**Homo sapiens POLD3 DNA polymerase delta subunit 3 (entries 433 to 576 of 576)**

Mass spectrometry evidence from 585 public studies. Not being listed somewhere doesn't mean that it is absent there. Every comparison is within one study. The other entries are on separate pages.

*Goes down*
NP-40-insoluble fraction of human IMR90 lung fibroblasts | replicative senescent vs proliferative | 1.9x (n=4)
NP-40-insoluble fraction of human IMR90 lung fibroblasts | replicative senescent vs proliferative, both ATP-supplemented | 1.9x (n=4)
NP-40-soluble fraction of human IMR90 lung fibroblasts | replicative senescent vs proliferative | 1.7x (n=4)
NP-40-soluble fraction of human IMR90 lung fibroblasts | replicative senescent vs proliferative, both ATP-supplemented | 2.3x (n=4)
total lysate of human IMR90 lung fibroblasts | replicative senescent vs proliferative | 1.9x (n=4)
proliferative early-passage human IMR90 lung fibroblasts | Inflachromene (5 days) vs untreated | 7.9x (n=3)
proliferative early-passage human IMR90 lung fibroblasts | DMAG-17 (3 days) vs untreated | 2.7x (n=3)
proliferative early-passage human IMR90 lung fibroblasts | serum starvation (0.01% FBS, 1 day) vs complete medium | 3.6x (n=3)
proliferative early-passage human IMR90 lung fibroblasts | hydrogen peroxide (2 h, lysed 24 h later) vs untreated | 2.3x (n=3)
human hiPSC-derived Ngn2-induced neurons vs human hiPSCs | Ngn2-induced neurons (18 days) vs hiPSCs | 9.6x (n=2)
H9 human embryonic stem cells differentiating into induced neurons by NGN2 induction | day 6 vs day 0 of neuronal differentiation | 1.3x (n=2)
H9 human embryonic stem cells differentiating into induced neurons by NGN2 induction | day 8 vs day 0 of neuronal differentiation | 1.9x (n=2)
H9 human embryonic stem cells differentiating into induced neurons by NGN2 induction | day 10 vs day 0 of neuronal differentiation | 2x (n=2)
H9 human embryonic stem cells differentiating into induced neurons by NGN2 induction | day 12 vs day 0 of neuronal differentiation | 2.3x (n=2)
day-12 induced neurons derived from human H9 embryonic stem cells | ATG12 knockout vs wild type | 1.3x (n=3)
human iPSC-derived cells carrying doxycycline-inducible NGN2, cultured feeder-free | day 7 of neuronal induction vs undifferentiated iPSCs | 6.1x (n=3)
human iPSC-derived cells carrying doxycycline-inducible NGN2, cultured feeder-free | day 14 of neuronal induction vs undifferentiated iPSCs | 2.9x (n=3)
human iPSC-derived cardiomyocytes | day 60 vs day 5 of maturation, wild type | 5.8x (n=3)
human iPSC-derived cardiomyocytes | day 60 vs day 5 of maturation, cTnC D65A mutant | 5.8x (n=3)
human iPSC-derived endothelial cells vs human induced pluripotent stem cells | iPSC-derived endothelial cells (day 21) vs undifferentiated iPSCs | 5.9x (n=3)
human induced pluripotent stem cells differentiated into keratinocytes in culture | day 17 of differentiation vs day 0 | 2.7x (n=5)
human KOLF2.1J iPSCs differentiated into neurons in culture | day 7 of neuronal differentiation vs undifferentiated iPSCs | 9x (n=5)
human KOLF2.1J iPSCs differentiated into neurons in culture | day 14 of neuronal differentiation vs undifferentiated iPSCs | quantified only in day 0 (n=5)
human KOLF2.1J iPSCs differentiated into neurons in culture | day 21 of neuronal differentiation vs undifferentiated iPSCs | quantified only in day 0 (n=5)
human KOLF2.1J iPSCs differentiated into neurons in culture | day 28 of neuronal differentiation vs undifferentiated iPSCs | quantified only in day 0 (n=5)
human NGN3-inducible iPSC-derived neurons (NGN3m line) differentiated in culture | day 3 vs day 0 of doxycycline-induced NGN3 differentiation | 2x (n=3)
human NGN3-inducible iPSC-derived neurons (NGN3m line) differentiated in culture | day 5 vs day 0 of doxycycline-induced NGN3 differentiation | quantified only in Day 0 (n=3)
human NGN3-inducible iPSC-derived neurons (NGN3m line) differentiated in culture | day 5 vs day 3 of doxycycline-induced NGN3 differentiation | quantified only in Day 3 (n=3)
human Ff-I01 iPSCs differentiated into hepatocyte-like cells in 2D culture | day 4 of differentiation vs day 0 iPSCs | 1.7x (n=2)
human Ff-I01 iPSCs differentiated into hepatocyte-like cells in 2D culture | day 7 of differentiation vs day 0 iPSCs | 2.1x (n=3)
human Ff-I01 iPSCs differentiated into hepatocyte-like cells in 2D culture | day 9 of differentiation vs day 0 iPSCs | 2.3x (n=3)
human Ff-I01 iPSCs differentiated into hepatocyte-like cells in 2D culture | day 11 of differentiation vs day 0 iPSCs | 2.9x (n=3); this study has 2 more such comparisons
human jejunal enteroids derived from adult stem cells | apical-out suspension culture vs Matrigel culture, both in differentiation medium for 6 days | 4.8x (n=4)
human K562 cells with SNORD98 gene inactivated | PMA vs untreated, in SNORD98-inactivated cells | 1.5x (n=4)
NP-40-soluble proteins of human K562 cells | heat shock (0 h recovery) vs mock shock | 1.5x (n=3)
NP-40-soluble proteins of human K562 cells | heat shock (1 h recovery) vs mock shock | 1.5x (n=3)
NP-40-soluble proteins of human K562 cells | heat shock (2 h recovery) vs mock shock | 1.4x (n=3)
NP-40-soluble proteins of human K562 cells | heat shock (3 h recovery) vs mock shock | 1.5x (n=3)
human KM-12 colorectal cancer cells | 100 nM CG-428 (2 h) vs DMSO | 1.6x (n=3)
immortalized human KM155C25 skeletal muscle satellite cells | differentiation day 1 (24 h) vs proliferating myoblasts (day -1) | 1.4x (n=3)
immortalized human KM155C25 skeletal muscle satellite cells | differentiation day 2 (48 h) vs proliferating myoblasts (day -1) | 1.8x (n=3)
immortalized human KM155C25 skeletal muscle satellite cells | differentiation day 3 (72 h) vs proliferating myoblasts (day -1) | 2.2x (n=3)
immortalized human KM155C25 skeletal muscle satellite cells | differentiation day 4 (96 h) vs proliferating myoblasts (day -1) | 2.2x (n=3)
human LNCaP prostate cancer cells vs human RWPE-1 benign prostate epithelial cells | LNCaP prostate cancer cells vs benign RWPE-1 cells, both in MEM | 1.7x (n=3)
human LNCaP cells grown in charcoal-stripped serum medium | 10 nM R1881 vs ethanol vehicle | 3.2x (n=3)
human MDA-MB-231 breast cancer cells | palbociclib (7 days) vs DMSO, in serum-containing medium | 3.2x (n=2)
human MDA-MB-231 breast cancer cells | palbociclib (7 days) vs DMSO, serum-free medium for the last 24 h | 3.1x (n=3)
human MDA-MB-231 triple-negative breast cancer cells | TR-57 (150 nM, 48 h) vs DMSO vehicle | 1.6x (n=11)
human MDA-MB-231 triple-negative breast cancer cells | radioresistant vs parental (radiosensitive) | 1.6x (n=3)
Mel-167 circulating melanoma tumor cell line with doxycycline-inducible CTTN shRNA | doxycycline-induced CTTN knockdown vs uninduced | 2x (n=3)
human MM.1S multiple myeloma cells | palbociclib (24 h) vs DMSO | 1.5x (n=2)
human MM.1S multiple myeloma cells | YKL-06-102 (24 h) vs DMSO | 1.4x (n=2)
human OMM2.5 uveal melanoma cells expressing Cas9 with a doxycycline-inducible CDS2 sgRNA | doxycycline-induced CDS2 knockout vs DMSO vehicle | 1.9x (n=3)
human high-grade serous ovarian cancer cells | MEK inhibitor (72 h) vs DMSO | 1.5x (n=3)
human PANC-1 pancreatic cancer cells | RMC-7977 (168 h) vs DMSO | 1.7x (n=3)
pancreatic cells differentiated in vitro from human embryonic stem cell line HUES8 | day 59 duct-like organoids vs day 13 pancreatic progenitors | 1.6x (n=3)
human PC-3 prostate cancer cells | β-boswellic acid (50 µM, 48 h) vs untreated | 1.7x (n=3)
human ReNcell neural stem cells differentiated into neurons | day 3 vs day 0 of neuronal induction, 2D culture | 2.8x (n=2)
human ReNcell neural stem cells differentiated into neurons | day 8 vs day 0 of neuronal induction, 2D culture | 3.6x (n=2)
human ReNcell neural stem cells differentiated into neurons | day 18 vs day 0 of neuronal induction, 2D culture | 3.7x (n=2)
human ReNcell neural stem cells differentiated into neurons | day 18 vs day 0 of neuronal induction, 3D culture | 2x (n=2)
human RPE1 cells arrested in G1 with palbociclib | palbociclib 6 days vs 2 days | 1.7x (n=3)
human SH-SY5Y neuroblastoma cells | FT671 vs DMSO, undifferentiated | 3.1x (n=3)
human SH-SY5Y neuroblastoma cells | retinoic acid in 10% FBS for 6 days vs undifferentiated | 1.6x (n=3)
human SH-SY5Y neuroblastoma cells | retinoic acid then retinoic acid plus TPA in 10% FBS for 6 days vs undifferentiated | 1.6x (n=3)
human SH-SY5Y neuroblastoma cells | differentiation for 10 days vs undifferentiated, wild type | 3.3x (n=3)
human SKBR3 cells | 10-fold excess cysteine vs complete medium (24 h) | 1.7x (n=3)
human SW1222 colorectal cancer cells | hypoxia vs normoxia, both at pH 6.4 | 1.8x (n=3)
intact dorsal forebrain-enriched telencephalic organoids grown from human H9 embryonic stem cells | day 60 vs day 40 | 1.7x (n=3)
intact dorsal forebrain-enriched telencephalic organoids grown from human H9 embryonic stem cells | day 90 vs day 60 | 1.4x (n=3)
PMA-differentiated human THP-1 macrophages vs human THP-1 cells | PMA-differentiated M0 macrophages vs undifferentiated THP-1 monocytes | 2.2x (n=3)
human U2OS osteosarcoma cells | Nutlin-3a (24 h) vs DMSO, in parental cells | 1.8x (n=10)
human U2OS osteosarcoma cells | Nutlin-3a (24 h) vs DMSO, in RFX7 knock-out cells | 1.7x (n=10)
human umbilical vein endothelial cells (HUVEC) cultured under flow or static conditions | oscillatory shear stress vs static | 1.9x (n=4)
human UM-Chor1 chordoma cells expressing Cas9 | TBXT-inhibiting DARPin D4 vs control DARPin E3_5, both with non-targeting sgRNA | 1.9x (n=3)
human UM-Chor1 chordoma cells expressing Cas9 | TBXT-inhibiting DARPin D4 vs control DARPin E3_5, both with IGFBP3 knockout | 2.3x (n=3)
human VL-17A cells (HepG2 derivative overexpressing alcohol dehydrogenase and CYP2E1) | 100 mM ethanol for 48 h vs untreated | 2.1x (n=5)
human WI-38 fibroblast cells | aging vs control | 6.6x

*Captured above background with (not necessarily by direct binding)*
anti-FLAG pull-downs from human 293GP cells | FLAG-RSK3 pull-down vs empty FLAG vector pull-down | quantified only in FLAG-RSK3 (n=3)
RIME pull-downs from human 42D enzalutamide-resistant prostate cancer cells | ARNTL pull-down vs IgG, enzalutamide-resistant 42D cells | quantified only in ARNTL 42D (n=4)
streptavidin pull-downs of biotinylated proteins from human A549 cells expressing BRD9-TurboID vs streptavidin pull-downs of biotinylated proteins from human A549 cells expressing mCherry-TurboID | BRD9-TurboID vs mCherry-TurboID control | 5.1x (n=3)
tagged-bait pull-downs from human Flp-In T-REx 293 cells | ADAR1 p110 EAA mutant bait vs GFP control bait, no interferon | quantified only in p110 EAA untreated (n=3)
nascent DNA iPOND pull-downs from human HCT116 cells | EdU-biotin nascent DNA pull-down vs no biotin-azide control | quantified only in untreated (n=3)
anti-HA immunoprecipitates from human HEK293 cells stably expressing GFP or HA-tagged mouse iRhom2 | wild-type iRhom2-3xHA pull-down vs GFP control | 2.8x (n=3)
anti-FLAG pull-downs from human Flp-In T-REx HEK293 cells inducibly expressing V5-FLAG-tagged GCase or empty vector | wild-type GCase pull-down vs empty vector control | 5.1x (n=2)
anti-FLAG pull-downs from human Flp-In T-REx HEK293 cells inducibly expressing V5-FLAG-tagged GCase or empty vector | E326K GCase pull-down vs empty vector control | 5.4x (n=2)
anti-FLAG pull-downs from human Flp-In T-REx HEK293 cells inducibly expressing V5-FLAG-tagged GCase or empty vector | L444P GCase pull-down vs empty vector control | 4.4x (n=2)
streptavidin pull-downs of biotinylated proteins from human HEK293 Flp-In T-REx cells | BioID2-RPA1 pull-down vs parental cells without bait, untreated | quantified only in RPA1 untreated (n=3)
streptavidin pull-downs from human HEK293 cells | EHMT2-BirA*Flag pull-down vs BirA*Flag alone | 5.5x (n=3)
streptavidin pull-downs from human HEK293 cells | tLT330-BirA*Flag pull-down vs BirA*Flag alone | 4.2x (n=3)
anti-GFP pull-downs from human HEK293 cells infected with ASFV | GFP-MGF360-21R pull-down vs GFP alone | quantified only in MGF360-21R (n=3)
anti-GFP chromatin pull-downs from human HEK293T cells with doxycycline-induced GFP-tagged protein | ZBTB11-GFP pull-down vs GFP alone | quantified only in ZBTB11-GFP (n=2)
BioID streptavidin pull-downs from human HEK293T cells | TRMT112-BirA* pull-down vs eGFP-BirA* | 3x (n=5)
Af1521 macrodomain pull-downs from human HEK293T cells expressing YFP-PARP14 vs empty control-bead pull-downs from human HEK293T cells expressing YFP-PARP14 | Af1521 beads vs empty beads, with macrodomain 1 mutant PARP14 expressed | 2.2x (n=5, technical repeats)
streptavidin pull-downs with biotinylated monobodies from human K562 cell lysate | D-DAM21 pull-down vs L-DAM21 pull-down | 2.5x (n=3)
human NCI-H69 small cell lung cancer cells | EZH2 ProtA-TurboID vs IgG control, after DMSO | 2.1x (n=3)
immunoprecipitates from cytosolic fractions of human neural stem cells | MAP1B pull-down vs control pull-down, cytosolic fraction | quantified only in cytosol MAP1B (n=3)
streptavidin pull-downs of biotinylated proteins from human RPE1 cells stably expressing mCherry-p62 | miniTurbo-mCherry-p62 proximity labelling vs mCherry-p62 without miniTurbo | 2.1x (n=4)
nucleic acid affinity pull-downs from lysates of human THP-1 cells | poly(I:C) vs poly(C) | quantified only in poly(I:C) (n=4)
streptavidin pull-downs from human U2OS cell lines stably expressing TurboID constructs | TurboID-PML wild type vs TurboID alone | quantified only in PML WT (n=3)
anti-GFP pull-downs from human U2OS cells | GFP-VPS4a pull-down vs GFP control pull-down | quantified only in VPS4a bait (n=3)

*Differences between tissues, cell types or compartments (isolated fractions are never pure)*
laser-microdissected epithelial cells from human fallopian tube lesions and high-grade serous carcinoma | FOXJ1-positive vs FOXJ1-negative epithelium | 1.8x higher (n=25)
Homo sapiens | fibroblasts vs iPSCs | 2.3x lower (n=3)
Homo sapiens | foreskin fibroblasts vs H9 embryonic stem cells | 2.1x lower (n=3)
Homo sapiens | foreskin fibroblasts vs HS980 embryonic stem cells | 2.1x lower (n=3)
Homo sapiens | immortalized HCMEC/D3 cells vs primary HBMVEC | 1.5x higher (n=3)
Homo sapiens | HCT116 vs HCT15 cells, both with BSA vehicle | 1.9x lower (n=6)
Homo sapiens HEK293F cells | nuclear fraction vs cytoplasmic fraction | 2.6x higher (n=4)
human HEK293T cells expressing cleavable epitope-tagged REEP5 | microsomes vs cell lysate | 1.3x lower (n=3)
human HEK293T cells expressing cleavable epitope-tagged SEC61b | microsomes vs cell lysate | 1.7x lower (n=3)
Homo sapiens | HepG2 cells vs PH5CH hepatocytes | 2.5x lower (n=3)
Homo sapiens | HLE cells vs PH5CH hepatocytes | 1.9x higher (n=3)
Homo sapiens | HUVECs vs iPSCs | 3x lower (n=3)
human neural stem cells | nucleus vs cytosol | 1.8x lower (n=4)
Homo sapiens | hSYN1::dTomato+ neurons vs SOX2::EGFP+ progenitors at day 40 | 3.1x lower (n=3)
Homo sapiens | hSYN1::dTomato+ neurons vs SOX2::EGFP+ progenitors at day 60 | 3x lower (n=3)
Homo sapiens | hSYN1::dTomato+ neurons vs SOX2::EGFP+ progenitors at day 90 | 2.6x lower (n=3)
Homo sapiens | hSYN1::dTomato+ neurons vs SOX2::EGFP+ progenitors at day 120 | 2.2x lower (n=3)
Homo sapiens | RKO cells vs iPSCs | 2.1x lower (n=3)

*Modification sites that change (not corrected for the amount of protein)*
K203 acetylation (Q15054): human JJN3 multiple myeloma cells | KANSL2 knockout vs wild type | 1.4x lower (n=4)
K258 acetylation (Q15054): human JJN3 multiple myeloma cells | KANSL2 knockout vs wild type | 1.6x lower (n=4)
K282 acetylation (Q15054): human JJN3 multiple myeloma cells | KANSL2 knockout vs wild type | 1.8x lower (n=4)
S307 phosphorylation (Q15054): human 59M ovarian cancer cells | CT45 siRNA vs control siRNA, untreated | 1.9x lower (n=4)
S307 phosphorylation (Q15054): human NCI-H358 lung cancer cells | MRTX1257 (72 h) vs DMSO | 1.4x lower (n=4)
S307 phosphorylation (Q15054): human Jurkat T cells | activation for 15 min vs unstimulated | 2.7x higher (n=3)
S307 phosphorylation (Q15054): human Jurkat T cells | activation for 6 h vs unstimulated | 2.9x higher (n=3)
S307 phosphorylation (Q15054): human Jurkat T cells | activation for 18 h vs unstimulated | 3x higher (n=3)
S307 phosphorylation (Q15054): human retinal pigment epithelial cells | okadaic acid vs untreated | 1.5x lower (n=3)
S307 phosphorylation (Q15054): human RPE1 epithelial cells | DYRK1B-SFB overexpression (doxycycline, 36 h) vs DYRK1B control line | 1.8x lower (n=2)
S307 phosphorylation (Q15054): human RPE-1 retinal pigment epithelial cells | DYRK1A(WT)-SFB overexpression vs parental | 1.7x lower (n=4)
S307 phosphorylation (Q15054): human RPE-1 retinal pigment epithelial cells | kinase-dead DYRK1A(K188R)-SFB vs wild-type DYRK1A-SFB overexpression | 2.1x higher (n=4)
S307 phosphorylation (Q15054): differentiated human SGBS adipocytes at day 12 vs human SGBS preadipocytes | differentiated adipocytes (solvent) vs preadipocytes | 2.4x lower (n=4)
S376 phosphorylation (Q15054): human PANC-1 pancreatic carcinoma cells | vvDD-IL2 vaccinia virus infection vs mock | 1.9x lower (n=4)
S458 phosphorylation (Q15054): human BT-474 cells | 10% serum (10 min) vs untreated | 2x lower (n=4)
S458 phosphorylation (Q15054): human DLD-1 cells | 10% serum (10 min) vs untreated | 1.9x higher (n=4)
S458 phosphorylation (Q15054): human retinal pigment epithelial cells | okadaic acid vs untreated | 1.9x higher (n=3)
S458 phosphorylation (Q15054): human RPE1 epithelial cells | DYRK1B-SFB overexpression (doxycycline, 36 h) vs DYRK1B control line | 1.6x lower (n=2)
S458 phosphorylation (Q15054): human RPE-1 retinal pigment epithelial cells | DYRK1A(WT)-SFB overexpression vs parental | 4.7x lower (n=4)
S458 phosphorylation (Q15054): human RPE-1 retinal pigment epithelial cells | kinase-dead DYRK1A(K188R)-SFB vs wild-type DYRK1A-SFB overexpression | 3.8x higher (n=4)
T277 phosphorylation (Q15054): human BL-2 Burkitt lymphoma cells | 30 min anti-IgM stimulation vs unstimulated, both with DMSO solvent | 2.3x lower (n=2)
T277 phosphorylation (Q15054): human NCI-H358 lung cancer cells | MRTX1257 (24 h) vs DMSO | 1.4x lower (n=4)
T277 phosphorylation (Q15054): human SW837 colorectal cancer cells | MRTX1257 (72 h) vs DMSO | 1.3x lower (n=4)
T311 phosphorylation (Q15054): human retinal pigment epithelial cells | okadaic acid vs untreated | 1.4x lower (n=3)
T314 phosphorylation (Q15054): human retinal pigment epithelial cells | okadaic acid vs untreated | 1.4x lower (n=3)